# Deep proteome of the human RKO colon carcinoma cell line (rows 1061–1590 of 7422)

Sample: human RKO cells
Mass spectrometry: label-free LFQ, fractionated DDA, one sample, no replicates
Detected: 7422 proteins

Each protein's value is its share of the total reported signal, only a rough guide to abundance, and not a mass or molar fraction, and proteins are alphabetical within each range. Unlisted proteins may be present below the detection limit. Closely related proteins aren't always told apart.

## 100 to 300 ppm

A0A140VKE1 UTP--glucose-1-phosphate uridylyltransferase
AASDHPPT
ABHD10
ACACA
ACADM
ACP1
ACSL3
ACSL4
ADISSP
ADK
ADNP
ADSL
AFG2A
AFG3L2
AGK
AGL
AGO2
AGPS
AHCTF1
AIP
AK3
AMPD2
ANXA1
ANXA4
AP1G1
AP2A1
APRT
AQR
ARHGAP1
ARHGEF1
ARHGEF2
ARPC5
ARPC5L
ASCC3
ATAD2
ATP5ME
ATP5MG
ATXN10
B2M
B4DPV7 Cysteine--tRNA ligase, cytoplasmic
B7Z532 60 kDa heat shock protein, mitochondrial
BCAT2
BICD2
BLMH
BMS1
BOP1
BRD4
BST2
BTF3L4
BYSL
C6orf11
C9orf78
CALD1
CAPG
CAT
CBX5
CC2D1A
CCAR1
CCDC124
CCDC47
CCDC6
CCDC86
CD274
CD2AP
CD63
CDC123
CDK11A
CDV3
CEBPZ
CELF1
CENTG1
CHD1
CHERP
CHLSN
CHMP4B
CIAPIN1
CISD2
CLNS1A
CLPB
CLPX
CLTB
CMBL
CNN2
CNP
CNPY2
COLGALT1
COMT
COPS3
COPS5
COX7A2
CPSF1
CPSF2
CROCC
CSK
CSNK1A1/CSNK1A1L
CSNK2A2
CSTF1
CTBP1
CTNNA1
CTSD
CUL2
CUL3
CYB5B
CYCS
DAD1
DAP3
DAZAP1/MEF2D fusion
DBNL
DCAF13
DCTPP1
DDX20
DDX27
DDX31
DDX39A
DDX47
DDX54
DDX56
DFFA
DHCR24
DIMT1
DLAT
DNAJA4
DNAJC2
DNAJC9
DNPEP
DNTTIP2
DPM1
EEF1E1
EFL1
EHD4
EIF2AK2
ELAC2
ENSA
EPS15L1
ERLIN2
ETHE1
EWSR1
EXOSC3
EXOSC4
EXOSC6
EXOSC7
FAF2
FAM162A
FAM222B
FAM50A
FAM91A1
FAM98B
FANCI
FDPS
FDXR
FKBP11
FKBP5
FLII
FLOT1
FOSL1
FXR1
FXR2
GAR1
GATAD2A
GBE1
GBF1
GDI1
GFM1
GFUS
GIGYF2
GIPC1
GNL1
GNL2
GNPDA1
GOLGA4
GPS1
GRHPR
GRWD1
GSN
GSTK1
GTF2F2
GTF3C4
GTF3C5
H1-0
H1-10
H1-3
H1-4
HACD3
HADH
HAT1
HBS1L
HDHD5
HGH1
HGS
HMGN1
HMGN3
HMOX2
HSDL2
HSPA14
HTATSF1
HYPK
IARS2
IDE
IGF2BP2
IGF2R
IMPA1
IPO11
IPO7
IPO8
IPO9
ITGB6
ITPR2
JPT2
KATNAL2
KIF11
KIF2A
KIF4A
KLC2
KPNA3
KPNA4
KPNA6
KRT1
LACTB2
LARP4B
LIG1
LIMA1
LPCAT1
LRBA
LSG1
LSM2
LUZP1
LYPLA2
M6PR
MACROH2A2
MAPK14
MCCC2
MCMBP
MDC1
METAP2
MGST1
MLEC
MOGS
MPHOSPH10
MPST
MRPL37
MRPS22
MRPS23
MRPS9
MRTO4
MSH2
MTHFD2
MYCBP
MYDGF
MYG1
NAE1
NAPA
NAPRT
NAXE
NCAPG
NCAPH
NCKAP1
NCLN
NDUFA4
NDUFA8
NDUFA9
NDUFAF2
NDUFS3
NELFA
NENF
NIFK
NIT2
NLN
NMT1
NOB1
NOC2L
NOC3L
NOC4L
NOL6
NOP14
NPM3
NQO1
NTMT1
NUCB1
NUFIP2
NUP107
NUP133
NUP153
NUP160
NUP188
NUP210
NUP54
NUP62
NUP88
OCIAD1
OGA
OGDH
OK/KNS-cl.6
OSBP
OSBPL8
PACSIN2
PAPOLA
PAPSS1
PCM1
PCNP
PDCD10
PDLIM7
PDXK
PELP1
PFDN1
PFDN5
PGM1
PGM3
PGP
PHF5A
PLCB3
PLOD1
PLOD3
PLPBP
PLRG1
POLDIP2
POLDIP3
POLR1A
POLR1C
POLR2H
PON2
PPA2
PPFIBP1
PPIF
PPME1
PPP1CB
PPP1R12A
PPP1R18
PPP1R7
PPP5C
PREP
PRKAR1A
PRKAR2A
PROCR
PRRC2A
PSMA2
PSMB4
PSMB6
PSMD14
PSMD9
PSME4
PTCD3
PTGES2
PTK2
PTPA
PUM3
PUS7
PYCR3
PYGL
RAB1A
RAB3GAP1
RAB3GAP2
RAB5C
RAB6A
RABL6
RAD21
RANBP3
RAP1GDS1
RBM10
RBM3
RCN2
REEP5
REXO2
RFC2
RFC4
RFC5
RIC8A
RIF1
RNF20
RNF40
RNPEP
RNPEPL1
RO60
ROCK2
RPAP3
RPF2
RPGRIP1
RPLP1
RPRD1B
RPS24
RPS27L
RRP9
RTF1
RTN3
RTTN
SAE1
SART1
SCYL1
SEC23A
SEC23B
SEC24C
SEC31A
SEC61B
SERPINB1
SERPINE1
SETX
SF1
SF3A2
SF3B6
SFXN1
SFXN3
SH3GL1
SH3GLB1
SH3GLB2
SLC16A1
SLC16A3
SLC25A1
SLC25A13
SLC25A24
SLC25A6
SLC27A4
SLC4A1AP
SLK
SLTM
SMARCA4
SMU1
SMURF2
SNAP23
SNRPA
SNRPC
SNRPF
SNW1
SNX1
SNX2
SNX3
SNX5
SNX6
SOD2
SPAG9
SPCS2
SPTBN2
SQSTM1
SRCAP
SRP72
SRPK1
SRRM1
SRSF10
SRSF5
SSR1
STAT1
STK26
STRBP
STT3A
SUCLA2
SUCLG1
SUMO1
SUPT5H
SUPV3L1
SURF4
SURF6
SWAP70
SYAP1
TBCB
TBL1XR1
TBL2
TCEA1
TELO2
TEX10
THOP1
THUMPD1
TIAL1
TIMM44
TIMM50
TMED9
TMEM109
TMEM214
TMEM33
TNKS1BP1
TOMM22
TOMM40
TOP2B
TOR1AIP1
TOR1AIP2
TP53BP1
TPX2
TRIM25
TRIP12
TRMT112
TSPO
TTC1
TUBG1
TXLNG
U2AF1
UBE2D3
UBE2S
UBR5
UBTF
UCHL3
UCHL5
UFC1
UFL1
UGGT1
UHRF1
UNC45A
URB1
UROD
USP10
USP15
USP39
UTP14A
UTP15
UTP4
VAPB
VBP1
VCPIP1
VPS29
VPS4A
VPS4B
VRK1
VWA8
WBP11
WDHD1
WDR11
WDR12
WDR18
WDR3
WDR36
WDR43
WDR5
WDR77
XPNPEP1
XPO7
YARS2
YKT6
YTHDF2
ZC3H18
ZFR
ZNF598
ZNF638
ZNRD2
ZPR1